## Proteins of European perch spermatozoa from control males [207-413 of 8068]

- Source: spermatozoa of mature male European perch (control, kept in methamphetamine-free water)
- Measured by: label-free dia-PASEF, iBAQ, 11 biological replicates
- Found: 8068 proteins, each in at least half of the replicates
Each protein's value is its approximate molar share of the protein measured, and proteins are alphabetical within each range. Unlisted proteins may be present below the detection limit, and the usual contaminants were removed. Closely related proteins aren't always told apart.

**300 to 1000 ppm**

| Symbol | Description |
| --- | --- |
| Aldh7a1 | aldehyde dehydrogenase (NAD(+)) |
| APIP | Methylthioribulose-1-phosphate dehydratase |
| Atp5c1 | ATP synthase subunit gamma |
| Atp5j2 | ATP synthase subunit f, mitochondrial |
| EPR50_G00024000 | N-ethylmaleimide-sensitive factor attachment protein alpha |
| EPR50_G00031940 | Signal peptidase complex subunit 2 |
| EPR50_G00034220 | Ubiquitin-like domain-containing protein |
| EPR50_G00037000 | Tubulin beta chain |
| EPR50_G00063390 | C2H2-type domain-containing protein |
| EPR50_G00083810 | Nuclear pore complex protein Nup93 |
| EPR50_G00089970 | MPN domain-containing protein |
| EPR50_G00091200 | Proteasome subunit alpha type |
| EPR50_G00092510 | Dihydrolipoyl dehydrogenase |
| EPR50_G00097550 | Vesicle-trafficking protein SEC22b-B |
| EPR50_G00104900 | F5/8 type C domain-containing protein |
| EPR50_G00120630 | Extended synaptotagmin-like protein 3 |
| EPR50_G00128410 | Coiled-coil domain-containing protein 39 |
| EPR50_G00152950 | Septin |
| EPR50_G00174730 | Tubulin alpha chain |
| EPR50_G00181310 | Malate dehydrogenase |
| EPR50_G00213520 | small monomeric GTPase |
| EPR50_G00234950 | Solute carrier family 25 member 3 |
| EPR50_G00241580 | 2-oxoacid dehydrogenase acyltransferase catalytic domain-containing protein |
| LSM3 | U6 snRNA-associated Sm-like protein LSm3 |
| PFLUV_G00001400 | Ras-related protein Rab-1A |
| PFLUV_G00002320 | T-complex protein 1 subunit delta |
| PFLUV_G00002640 | Aminopeptidase puromycin sensitive |
| PFLUV_G00003770 | Dynein light chain |
| PFLUV_G00011930 | ODAD1 central coiled coil region domain-containing protein |
| PFLUV_G00012870 | Coiled-coil domain-containing protein 40 |
| PFLUV_G00013060 | Small monomeric GTPase |
| PFLUV_G00014310 | glutathione transferase |
| PFLUV_G00022300 | TOG domain-containing protein |
| PFLUV_G00023950 | Heat shock cognate 70 |
| PFLUV_G00028160 | LTD domain-containing protein |
| PFLUV_G00029300 | C2 domain-containing protein |
| PFLUV_G00029330 | Transaldolase |
| PFLUV_G00030560 | Bifunctional purine biosynthesis protein ATIC |
| PFLUV_G00032910 | Aspartate aminotransferase |
| PFLUV_G00033800 | Proteasome subunit beta |
| PFLUV_G00036490 | 26S proteasome non-ATPase regulatory subunit 13 |
| PFLUV_G00040180 | Rae1 protein homolog |
| PFLUV_G00040240 | Dynein heavy chain 1, axonemal |
| PFLUV_G00046720 | Uncharacterized protein |
| PFLUV_G00047290 | Replication termination factor 2 |
| PFLUV_G00049080 | Pyruvate dehydrogenase E1 component subunit beta |
| PFLUV_G00049690 | Cytochrome c oxidase subunit 6C |
| PFLUV_G00053220 | 3-hydroxyacyl-CoA dehydrogenase type-2 |
| PFLUV_G00054840 | Tubulin alpha chain |
| PFLUV_G00056550 | BIG2 domain-containing protein |
| PFLUV_G00057840 | Transketolase |
| PFLUV_G00057890 | Ubiquitin-activating enzyme E1 C-terminal domain-containing protein |
| PFLUV_G00059640 | ATP synthase subunit b |
| PFLUV_G00059780 | phosphopyruvate hydratase |
| PFLUV_G00060260 | MYND-type domain-containing protein |
| PFLUV_G00060550 | ODAD1 central coiled coil region domain-containing protein |
| PFLUV_G00063760 | S-formylglutathione hydrolase |
| PFLUV_G00065060 | Tubulin alpha chain |
| PFLUV_G00066670 | Band 7 domain-containing protein |
| PFLUV_G00068150 | Dynein regulatory complex subunit 4 |
| PFLUV_G00069030 | Cilia- and flagella-associated protein 157 |
| PFLUV_G00069860 | DUF4200 domain-containing protein |
| PFLUV_G00069870 | Dynein regulatory complex protein 10 |
| PFLUV_G00070460 | AAA+ ATPase domain-containing protein |
| PFLUV_G00071640 | Malic enzyme |
| PFLUV_G00072200 | ATP synthase subunit alpha |
| PFLUV_G00072660 | Cytosol aminopeptidase domain-containing protein |
| PFLUV_G00072840 | Ubiquitin fusion degradation protein 1 homolog |
| PFLUV_G00074340 | Phosphatidylethanolamine-binding protein 1 |
| PFLUV_G00075660 | NAD-capped RNA hydrolase NUDT12 |
| PFLUV_G00076910 | Transmembrane protein 230 |
| PFLUV_G00081030 | Hepcidin |
| PFLUV_G00085040 | RIIa domain-containing protein |
| PFLUV_G00088110 | c-Myc-binding protein |
| PFLUV_G00088500 | Metallo-beta-lactamase domain-containing protein |
| PFLUV_G00088650 | 26S proteasome regulatory subunit 6B |
| PFLUV_G00089560 | EF-hand domain-containing protein |
| PFLUV_G00095150 | A kinase (PRKA) interacting protein 1 |
| PFLUV_G00095650 | Peptidyl-prolyl cis-trans isomerase |
| PFLUV_G00097150 | peptidylprolyl isomerase |
| PFLUV_G00097740 | Electron transfer flavoprotein subunit alpha |
| PFLUV_G00099320 | Cytochrome c oxidase subunit 5A, mitochondrial |
| PFLUV_G00101320 | Nucleosome assembly protein 1-like 4a |
| PFLUV_G00103840 | BCL2 like 13 |
| PFLUV_G00104440 | Septin |
| PFLUV_G00105700 | Thimet oligopeptidase |
| PFLUV_G00106930 | Sushi domain-containing protein |
| PFLUV_G00107370 | peptidylprolyl isomerase |
| PFLUV_G00107690 | Protein FAM183A |
| PFLUV_G00110120 | AAA+ ATPase domain-containing protein |
| PFLUV_G00110990 | Fumarate hydratase, mitochondrial |
| PFLUV_G00111540 | Choline transporter-like protein |
| PFLUV_G00112230 | Basigin |
| PFLUV_G00112690 | Secretory carrier-associated membrane protein |
| PFLUV_G00114470 | Uncharacterized protein |
| PFLUV_G00115000 | Centrosomal protein of 135 kDa |
| PFLUV_G00115930 | Sodium/potassium-transporting ATPase subunit beta |
| PFLUV_G00117060 | Hypoxanthine phosphoribosyltransferase |
| PFLUV_G00117360 | PLD phosphodiesterase domain-containing protein |
| PFLUV_G00124020 | Rhodanese domain-containing protein |
| PFLUV_G00125620 | Mitochondrial import inner membrane translocase subunit |
| PFLUV_G00126660 | EF-hand domain-containing protein |
| PFLUV_G00130420 | Uncharacterized protein |
| PFLUV_G00133090 | Medium-chain specific acyl-CoA dehydrogenase, mitochondrial |
| PFLUV_G00134920 | Ubiquitin carboxyl-terminal hydrolase |
| PFLUV_G00136190 | U2A/phosphoprotein 32 family A C-terminal domain-containing protein |
| PFLUV_G00138940 | F-box domain-containing protein |
| PFLUV_G00142400 | EF-hand domain-containing protein |
| PFLUV_G00143280 | TCTP domain-containing protein |
| PFLUV_G00143510 | Septin |
| PFLUV_G00146420 | ornithine carbamoyltransferase |
| PFLUV_G00149460 | 60 kDa heat shock protein, mitochondrial |
| PFLUV_G00153660 | Apple domain-containing protein |
| PFLUV_G00154280 | AAA+ ATPase domain-containing protein |
| PFLUV_G00155110 | EF-hand domain-containing protein |
| PFLUV_G00155310 | Fatty acid-binding protein, heart |
| PFLUV_G00157060 | 26S proteasome non-ATPase regulatory subunit 4 |
| PFLUV_G00158520 | Apolipoprotein A-IV a |
| PFLUV_G00159230 | Adenylate kinase active site lid domain-containing protein |
| PFLUV_G00160190 | Cell division control protein 42 homolog |
| PFLUV_G00160980 | Uncharacterized protein |
| PFLUV_G00160990 | Lipocalin/cytosolic fatty-acid binding domain-containing protein |
| PFLUV_G00163580 | FHA domain-containing protein |
| PFLUV_G00164330 | T-complex protein 1 subunit eta |
| PFLUV_G00164760 | Sperm-associated antigen 17 |
| PFLUV_G00166590 | Ubiquitin-like protein NEDD8 |
| PFLUV_G00168970 | Tetratricopeptide repeat protein 29 |
| PFLUV_G00174360 | Ubiquitin carboxyl-terminal hydrolase 7 |
| PFLUV_G00176070 | Dynein regulatory complex subunit 3 |
| PFLUV_G00176390 | Ras-related C3 botulinum toxin substrate 1 |
| PFLUV_G00176820 | heme oxygenase (biliverdin-producing) |
| PFLUV_G00178050 | 6-phosphogluconolactonase |
| PFLUV_G00182460 | Fructose-bisphosphate aldolase |
| PFLUV_G00187900 | Small monomeric GTPase |
| PFLUV_G00189290 | Voltage-dependent anion-selective channel protein 1 |
| PFLUV_G00191870 | T-complex protein 1 subunit theta |
| PFLUV_G00191890 | Fructose-bisphosphate aldolase |
| PFLUV_G00192010 | Uncharacterized protein |
| PFLUV_G00195120 | Complement component 1 Q subcomponent-binding protein, mitochondrial |
| PFLUV_G00195680 | acetyl-CoA C-acetyltransferase |
| PFLUV_G00197310 | IF rod domain-containing protein |
| PFLUV_G00197730 | Uncharacterized protein |
| PFLUV_G00198470 | PITH domain-containing protein |
| PFLUV_G00198690 | Complement component C6 |
| PFLUV_G00200840 | MORN repeat-containing protein 5 |
| PFLUV_G00200890 | ATP synthase subunit e, mitochondrial |
| PFLUV_G00202280 | Argininosuccinate synthase |
| PFLUV_G00202640 | UV excision repair protein RAD23 |
| PFLUV_G00204640 | Tubulin-specific chaperone A |
| PFLUV_G00205280 | Voltage-dependent anion-selective channel protein 3 |
| PFLUV_G00205570 | Peptidyl-prolyl cis-trans isomerase |
| PFLUV_G00205970 | Cytochrome c oxidase subunit 5B, mitochondrial |
| PFLUV_G00208850 | Cilia- and flagella-associated protein 206 |
| PFLUV_G00210250 | EF-hand domain-containing protein |
| PFLUV_G00210640 | AAA+ ATPase domain-containing protein |
| PFLUV_G00211570 | Heat shock protein HSP 90-alpha |
| PFLUV_G00211760 | Protein LEG1 homolog |
| PFLUV_G00213530 | AAA+ ATPase domain-containing protein |
| PFLUV_G00214040 | Dynein regulatory complex protein 1 |
| PFLUV_G00214880 | T-complex-associated-testis-expressed 1 |
| PFLUV_G00215660 | 6.8 kDa mitochondrial proteolipid |
| PFLUV_G00215690 | Trifunctional enzyme subunit beta, mitochondrial |
| PFLUV_G00217250 | Cilia- and flagella-associated protein 61 N-terminal domain-containing protein |
| PFLUV_G00218260 | Integrase catalytic domain-containing protein |
| PFLUV_G00220160 | Cytochrome c domain-containing protein |
| PFLUV_G00220700 | Cadherin-like beta sandwich domain-containing protein |
| PFLUV_G00221310 | Adenosine 5-monophosphoramidase HINT1 |
| PFLUV_G00222310 | Glutathione S-transferase omega |
| PFLUV_G00223200 | Phosphoglycerate mutase |
| PFLUV_G00223840 | Erlin-1 |
| PFLUV_G00224020 | glutathione transferase |
| PFLUV_G00224960 | Cystatin domain-containing protein |
| PFLUV_G00225360 | Translin-associated protein X |
| PFLUV_G00230210 | Thioredoxin domain-containing protein |
| PFLUV_G00230810 | enoyl-CoA hydratase |
| PFLUV_G00232980 | Doublecortin domain-containing protein |
| PFLUV_G00237660 | Dynein regulatory complex subunit 2 |
| PFLUV_G00239030 | Amidohydrolase-related domain-containing protein |
| PFLUV_G00240110 | BLUF domain-containing protein |
| PFLUV_G00240730 | Protein dpy-30 homolog |
| PFLUV_G00242540 | Peptidyl-prolyl cis-trans isomerase |
| PFLUV_G00242990 | ATP-citrate synthase |
| PFLUV_G00243930 | NIF3-like protein 1 |
| PFLUV_G00244640 | E3 ubiquitin-protein ligase CHIP |
| PFLUV_G00244970 | Coiled-coil domain-containing protein 189 |
| PFLUV_G00246630 | Chibby homolog 1 |
| PFLUV_G00246790 | AIG1-type G domain-containing protein |
| PFLUV_G00248620 | BTB domain-containing protein |
| PFLUV_G00253700 | Dynein regulatory complex subunit 7 |
| PFLUV_G00254280 | phosphoenolpyruvate carboxykinase (GTP) |
| PFLUV_G00254880 | Phosphatidylinositol 5-phosphate 4-kinase type-2 alpha |
| PFLUV_G00255210 | T-complex protein 1 subunit epsilon |
| PFLUV_G00257520 | Kinesin-like protein |
| PFLUV_G00260880 | Histone H2B |
| PFLUV_G00261630 | CYTH domain-containing protein |
| PFLUV_G00262950 | NADH-cytochrome b5 reductase |
| PFLUV_G00264840 | UBC core domain-containing protein |
| PFLUV_G00265290 | Aldo-keto reductase family 1 member B1 |
| PFLUV_G00265460 | MORN repeat-containing protein 2 |
| PFLUV_G00266070 | Dynein axonemal intermediate chain 7 |
| PFLUV_G00266590 | Nudix hydrolase domain-containing protein |
| PFLUV_G00267570 | 26S proteasome regulatory subunit 7 |
| PFLUV_G00267710 | Rab GDP dissociation inhibitor |
| PFLUV_G00268580 | L-lactate dehydrogenase |
| PFLUV_G00270910 | Hemopexin |
| PFLUV_G00272780 | TOG domain-containing protein |
| SUCLG1 | Succinate--CoA ligase |